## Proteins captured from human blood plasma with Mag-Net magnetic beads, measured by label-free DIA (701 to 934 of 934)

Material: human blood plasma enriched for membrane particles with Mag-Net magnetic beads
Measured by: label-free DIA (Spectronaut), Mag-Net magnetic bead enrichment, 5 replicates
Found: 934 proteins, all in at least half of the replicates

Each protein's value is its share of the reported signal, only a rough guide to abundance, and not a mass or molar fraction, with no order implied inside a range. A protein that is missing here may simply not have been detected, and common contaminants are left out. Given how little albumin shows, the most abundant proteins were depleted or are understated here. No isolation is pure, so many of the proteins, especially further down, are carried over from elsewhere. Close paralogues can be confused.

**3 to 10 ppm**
symbol	name	known location
ACTR1A	Alpha-centractin	cytoplasm and cytoskeleton
ACY1	Aminoacylase-1	cytoplasm
ADGRG6	Adhesion G-protein coupled receptor G6	cell membrane
ADGRL4	Adhesion G protein-coupled receptor L4	cell membrane
AKR7A2	Aflatoxin B1 aldehyde reductase member 2	mitochondrion and Golgi
ALOX12	Polyunsaturated fatty acid lipoxygenase ALOX12	cytoplasm and cytosol
AMPD2	AMP deaminase 2	
ANO6	Anoctamin-6	cell membrane
ANXA2P2/ANXA2	Putative annexin A2-like protein	secreted and extracellular space
APRT	Adenine phosphoribosyltransferase	cytoplasm
ATP1A1	Sodium/potassium-transporting ATPase subunit alpha-1	cell membrane and basolateral cell membrane
ATP6V1A	V-type proton ATPase catalytic subunit A	cytoplasm and cytosol
AXL	Tyrosine-protein kinase receptor UFO	cell membrane
B3GNT2	N-acetyllactosaminide beta-1,3-N-acetylglucosaminyltransferase 2	Golgi
B4GALT1	Beta-1,4-galactosyltransferase 1	Golgi and cell membrane
B4GAT1	Beta-1,4-glucuronyltransferase 1	Golgi
BASP1	Brain acid soluble protein 1	cell membrane and cell projection
BLVRB	Flavin reductase (NADPH)	cytoplasm
CA2	Carbonic anhydrase 2	cytoplasm and cell membrane
CAT	Catalase	peroxisome
CBR1	Carbonyl reductase [NADPH] 1	cytoplasm
CCDC126	Coiled-coil domain-containing protein 126	secreted
CCT4	T-complex protein 1 subunit delta	cytoplasm and melanosome
CCT6A	T-complex protein 1 subunit zeta	cytoplasm
CCT7	T-complex protein 1 subunit eta	cytoplasm
CD74	HLA class II histocompatibility antigen gamma chain	cell membrane and endoplasmic reticulum
CDH3	Cadherin-3	cell membrane
CELSR1	Cadherin EGF LAG seven-pass G-type receptor 1	cell membrane
CLDN5	Claudin-5	cell junction and tight junction
CLTA	Clathrin light chain A	cytoplasmic vesicle membrane and membrane
CNP	2',3'-cyclic-nucleotide 3'-phosphodiesterase	membrane and melanosome
COL11A2	Collagen alpha-2(XI) chain	secreted and extracellular space
COL14A1	Collagen alpha-1(XIV) chain	secreted and extracellular space
COPS2	COP9 signalosome complex subunit 2	cytoplasm and nucleus
CPQ	Carboxypeptidase Q	endoplasmic reticulum and Golgi
CSK	Tyrosine-protein kinase CSK	cytoplasm and cell membrane
CTSH	Pro-cathepsin H	lysosome
DAAM1	Disheveled-associated activator of morphogenesis 1	cytoplasm and cytoskeleton
DBH	Dopamine beta-hydroxylase	cytoplasmic vesicle and secretory vesicle lumen
DBN1	Drebrin	cytoplasm and cell projection
DCHS1	Protocadherin-16	cell membrane
DCTN2	Dynactin subunit 2	cytoplasm and cytoskeleton
DNM1L	Dynamin-1-like protein	cytoplasm and cytosol
EEF1D	Elongation factor 1-delta	nucleus
EIF2S1	Eukaryotic translation initiation factor 2 subunit 1	cytoplasm and stress granule
EIF3J	Eukaryotic translation initiation factor 3 subunit J	cytoplasm
EIF4G1	Eukaryotic translation initiation factor 4 gamma 1	cytoplasm and nucleus
ERBIN	Erbin	cell junction and hemidesmosome
EXTL2	Exostosin-like 2	endoplasmic reticulum and secreted
FAM20C	Extracellular serine/threonine protein kinase FAM20C	Golgi and secreted
FAT2	Protocadherin Fat 2	cell membrane and cell junction
FBLN2	Fibulin-2	secreted and extracellular space
FCER2	Low affinity immunoglobulin epsilon Fc receptor	cell membrane and secreted
FHOD1	FH1/FH2 domain-containing protein 1	cytoplasm and cytoskeleton
FLOT2	Flotillin-2	cell membrane and membrane
G6PD	Glucose-6-phosphate 1-dehydrogenase	cytoplasm and cytosol
GLIPR2	Golgi-associated plant pathogenesis-related protein 1	Golgi
GOLIM4	Golgi integral membrane protein 4	Golgi and endosome membrane
GPC1	Glypican-1	cell membrane and endosome
GPI	Glucose-6-phosphate isomerase	cytoplasm and secreted
GSPT1	Eukaryotic peptide chain release factor GTP-binding subunit ERF3A	
GSR	Glutathione reductase, mitochondrial	mitochondrion and cytoplasm
HBD	Hemoglobin subunit delta	
HCLS1	Hematopoietic lineage cell-specific protein	membrane and cytoplasm
HPSE	Heparanase	lysosome and secreted
HSD11B1	11-beta-hydroxysteroid dehydrogenase 1	endoplasmic reticulum
HSPA4	Heat shock 70 kDa protein 4	cytoplasm
IDS	Iduronate 2-sulfatase	lysosome
IGHV1-18	Immunoglobulin heavy variable 1-18	secreted and cell membrane
IGKV1-16	Immunoglobulin kappa variable 1-16	secreted and cell membrane
IL1RAP	Interleukin-1 receptor accessory protein	cell membrane and secreted
IL7R	Interleukin-7 receptor subunit alpha	cell membrane and secreted
INF2	Inverted formin-2	cytoplasm and perinuclear region
ITGA2	Integrin alpha-2	membrane
ITGA5	Integrin alpha-5	cell membrane and cell junction
ITGAL	Integrin alpha-L	cell membrane
ITM2B	Integral membrane protein 2B	Golgi and cell membrane
KCTD12	BTB/POZ domain-containing protein KCTD12	presynaptic cell membrane and postsynaptic cell membrane
LAMB2	Laminin subunit beta-2	secreted and extracellular space
LCAT	Phosphatidylcholine-sterol acyltransferase	secreted
LGALSL	Galectin-related protein	
LRBA	Lipopolysaccharide-responsive and beige-like anchor protein	cell membrane and endoplasmic reticulum
LTF	Lactotransferrin	secreted and cytoplasmic granule
LY6G6F	Lymphocyte antigen 6 complex locus protein G6f	cell membrane
MAN1B1	Endoplasmic reticulum mannosyl-oligosaccharide 1,2-alpha-mannosidase	endoplasmic reticulum
MANSC1	MANSC domain-containing protein 1	membrane
MCAM	Cell surface glycoprotein MUC18	membrane
MFAP4	Microfibril-associated glycoprotein 4	secreted and extracellular space
MFAP5	Microfibrillar-associated protein 5	secreted and extracellular space
MFGE8	Lactadherin	membrane and secreted
MGAT5	Alpha-1,6-mannosylglycoprotein 6-beta-N-acetylglucosaminyltransferase A	Golgi and secreted
MGLL	Monoglyceride lipase	cytoplasm and cytosol
MLEC	Malectin	endoplasmic reticulum
MMP2	72 kDa type IV collagenase	secreted and extracellular space
MMP3	Stromelysin-1	secreted and extracellular space
MMP9	Matrix metalloproteinase-9	secreted and extracellular space
MTSS1	Protein MTSS 1	cytoplasm and cytoskeleton
MTTP	Microsomal triglyceride transfer protein large subunit	endoplasmic reticulum and Golgi
MYL9	Myosin regulatory light polypeptide 9	cytoplasm and cytoskeleton
NAPA	Alpha-soluble NSF attachment protein	cell membrane
NCKAP1L	Nck-associated protein 1-like	cell membrane and cytoplasm
NHERF1	Na(+)/H(+) exchange regulatory cofactor NHE-RF1	cytoplasm and apical cell membrane
NIBAN1	Protein Niban 1	cytoplasm and membrane
NRCAM	Neuronal cell adhesion molecule	cell membrane and cell projection
NUCB2	Nucleobindin-2	Golgi and membrane
OLFM1	Noelin	secreted and synapse
P4HA1	Prolyl 4-hydroxylase subunit alpha-1	endoplasmic reticulum
PCBP1	Poly(rC)-binding protein 1	nucleus and cytoplasm
PCDHGC3	Protocadherin gamma-C3	cell membrane
PCOLCE2	Procollagen C-endopeptidase enhancer 2	secreted
PDGFB	Platelet-derived growth factor subunit B	secreted
PGD	6-phosphogluconate dehydrogenase, decarboxylating	cytoplasm
PLIN1	Perilipin-1	endoplasmic reticulum and lipid droplet
PNP	Purine nucleoside phosphorylase	cytoplasm
PRDX3	Thioredoxin-dependent peroxide reductase, mitochondrial	mitochondrion and cytoplasm
PSMC1	26S proteasome regulatory subunit 4	cytoplasm and nucleus
PSMC2	26S proteasome regulatory subunit 7	cytoplasm
PSMC4	26S proteasome regulatory subunit 6B	cytoplasm and nucleus
PSMD2	26S proteasome non-ATPase regulatory subunit 2	
PSMD5	26S proteasome non-ATPase regulatory subunit 5	
PSTPIP2	Proline-serine-threonine phosphatase-interacting protein 2	cytoplasm and membrane
PTPN6	Tyrosine-protein phosphatase non-receptor type 6	cytoplasm and nucleus
PTPRA	Receptor-type tyrosine-protein phosphatase alpha	cell membrane and cell junction
PTPRC	Receptor-type tyrosine-protein phosphatase C	cell membrane and membrane raft
PTX3	Pentraxin-related protein PTX3	secreted
PURA	Transcriptional activator protein Pur-alpha	nucleus
RHOG	Rho-related GTP-binding protein RhoG	cell membrane
RNH1	Ribonuclease inhibitor	cytoplasm and nucleus
ROCK2	Rho-associated protein kinase 2	cytoplasm and cell membrane
RP2	Protein XRP2	cell membrane and cell projection
RPLP0	Large ribosomal subunit protein uL10	nucleus and cytoplasm
RRAS	Ras-related protein R-Ras	cell membrane
RTN3	Reticulon-3	endoplasmic reticulum and Golgi
RTN4	Reticulon-4	endoplasmic reticulum and cell membrane
RTN4RL2	Reticulon-4 receptor-like 2	cell membrane and membrane raft
SACM1L	Phosphatidylinositol-3-phosphatase SAC1	endoplasmic reticulum and Golgi
SEPTIN6	Septin-6	cytoplasm and cytoskeleton
SEPTIN7	Septin-7	cytoplasm and chromosome
SERPINA7	Thyroxine-binding globulin	secreted
SNED1	Sushi, nidogen and EGF-like domain-containing protein 1	secreted and extracellular space
SORL1	Sortilin-related receptor	Golgi and endosome membrane
SPTBN1	Spectrin beta chain, non-erythrocytic 1	cytoplasm and cytoskeleton
ST3GAL6	Type 2 lactosamine alpha-2,3-sialyltransferase	Golgi
STEAP3	Metalloreductase STEAP3	endosome membrane
STIM1	Stromal interaction molecule 1	cell membrane and endoplasmic reticulum
STXBP3	Syntaxin-binding protein 3	cytoplasm and cytosol
TAOK1	Serine/threonine-protein kinase TAO1	cytoplasm
TCP1	T-complex protein 1 subunit alpha	cytoplasm and cytosol
TFPI	Tissue factor pathway inhibitor	secreted and microsome membrane
TGM2	Protein-glutamine gamma-glutamyltransferase 2	cytoplasm and cytosol
TJP2	Tight junction protein 2	cell junction and adherens junction
TKT	Transketolase	
TNFSF10	Tumor necrosis factor ligand superfamily member 10	cell membrane and secreted
TNIK	TRAF2 and NCK-interacting protein kinase	nucleus and cytoplasm
TPI1	Triosephosphate isomerase	cytoplasm
TWF2	Twinfilin-2	cytoplasm and cytoskeleton
TXNDC5	Thioredoxin domain-containing protein 5	endoplasmic reticulum
TYMP	Thymidine phosphorylase	
UBASH3B	Ubiquitin-associated and SH3 domain-containing protein B	cytoplasm and nucleus
UBE2L3	Ubiquitin-conjugating enzyme E2 L3	nucleus and cytoplasm
UBE2N/UBE2NL	Ubiquitin-conjugating enzyme E2 N	nucleus and cytoplasm
UGGT1	UDP-glucose:glycoprotein glucosyltransferase 1	endoplasmic reticulum
USP5	Ubiquitin carboxyl-terminal hydrolase 5	cytoplasm and stress granule
VDAC3	Non-selective voltage-gated ion channel VDAC3	mitochondrion and membrane
VEGFC	Vascular endothelial growth factor C	secreted
WARS1	Tryptophan--tRNA ligase, cytoplasmic	cytoplasm

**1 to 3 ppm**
gene	protein	known location
ADH4	All-trans-retinol dehydrogenase [NAD(+)] ADH4	cytoplasm
AGR3	Anterior gradient protein 3	endoplasmic reticulum
AK1	Adenylate kinase isoenzyme 1	cytoplasm
ANK1	Ankyrin-1	cytoplasm and cytoskeleton
ANPEP	Aminopeptidase N	cell membrane
ANXA5	Annexin A5	
ANXA7	Annexin A7	
APPL2	DCC-interacting protein 13-beta	early endosome membrane and nucleus
BCHE	Cholinesterase	secreted
CDH16	Cadherin-16	cell membrane
CHAD	Chondroadherin	secreted and extracellular space
CHST10	Carbohydrate sulfotransferase 10	Golgi
COL6A2	Collagen alpha-2(VI) chain	secreted and extracellular space
COPA	Coatomer subunit alpha	cytoplasm and Golgi
COPG2/COPG1	Coatomer subunit gamma-2	cytoplasm and cytosol
COPS5	COP9 signalosome complex subunit 5	cytoplasm and cytosol
CRKL	Crk-like protein	
DARS1	Aspartate--tRNA ligase, cytoplasmic	cytoplasm and cytosol
DIAPH1	Protein diaphanous homolog 1	cell membrane and cell projection
DOK2	Docking protein 2	
EIF2S3	Eukaryotic translation initiation factor 2 subunit 3	cytoplasm and cytosol
EZR	Ezrin	apical cell membrane and cell projection
FAM177A1	Protein FAM177A1	
FAM20A	Pseudokinase FAM20A	secreted and Golgi
FTL	Ferritin light chain	cytoplasmic vesicle and autophagosome
GALNT15	Polypeptide N-acetylgalactosaminyltransferase 15	Golgi
GMPR	GMP reductase 1	
GPD2	Glycerol-3-phosphate dehydrogenase, mitochondrial	mitochondrion
GPS1	COP9 signalosome complex subunit 1	cytoplasm and nucleus
HMGB2	High mobility group protein B2	nucleus and chromosome
HS6ST3	Heparan-sulfate 6-O-sulfotransferase 3	membrane
HUWE1	E3 ubiquitin-protein ligase HUWE1	cytoplasm and nucleus
IDH1	Isocitrate dehydrogenase [NADP] cytoplasmic	cytoplasm and cytosol
IL1R1	Interleukin-1 receptor type 1	membrane and cell membrane
IPO5	Importin-5	cytoplasm and nucleus
ITGB2	Integrin beta-2	cell membrane and membrane raft
LRRFIP1	Leucine-rich repeat flightless-interacting protein 1	nucleus and cytoplasm
LSP1	Lymphocyte-specific protein 1	cell membrane
MDH2	Malate dehydrogenase, mitochondrial	mitochondrion
MMRN2	Multimerin-2	secreted and extracellular space
MYO1C	Unconventional myosin-Ic	cytoplasm and nucleus
MYO1G	Unconventional myosin-Ig	cell membrane and cell projection
NRBP1	Nuclear receptor-binding protein	cytoplasm and cell cortex
PCBP2	Poly(rC)-binding protein 2	nucleus and cytoplasm
PLEC	Plectin	cytoplasm and cytoskeleton
PLEKHO2	Pleckstrin homology domain-containing family O member 2	
PPM1F	Protein phosphatase 1F	
PRKCB	Protein kinase C beta type	cytoplasm and nucleus
PSMC3	26S proteasome regulatory subunit 6A	cytoplasm and nucleus
PSMC5	26S proteasome regulatory subunit 8	cytoplasm and nucleus
SEPTIN2	Septin-2	cytoplasm and cytoskeleton
STIP1	Stress-induced-phosphoprotein 1	cytoplasm and nucleus
SULT1A3/SULT1A4	Sulfotransferase 1A3	cytoplasm
TGFB2	Transforming growth factor beta-2 proprotein	secreted and extracellular space
TOR1A	Torsin-1A	endoplasmic reticulum and nucleus
TRHDE	Thyrotropin-releasing hormone-degrading ectoenzyme	membrane
UNC13D	Protein unc-13 homolog D	cytoplasm and membrane
USO1	General vesicular transport factor p115	cytoplasm and cytosol
USP15	Ubiquitin carboxyl-terminal hydrolase 15	cytoplasm and nucleus
VAMP8	Vesicle-associated membrane protein 8	lysosome and early endosome membrane
VGF	Neurosecretory protein VGF	secreted and cytoplasmic vesicle
VIM	Vimentin	cytoplasm and cytoskeleton
WASF3	Actin-binding protein WASF3	cytoplasm and cytoskeleton
WDR44	WD repeat-containing protein 44	cytoplasm and cytosol

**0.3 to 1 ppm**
gene	name	known location
ALAD	Delta-aminolevulinic acid dehydratase	cytoplasm and cytosol
AP2B1/AP1B1	AP-2 complex subunit beta	cell membrane and membrane
IVL	Involucrin	cytoplasm
RDH11	Retinol dehydrogenase 11	endoplasmic reticulum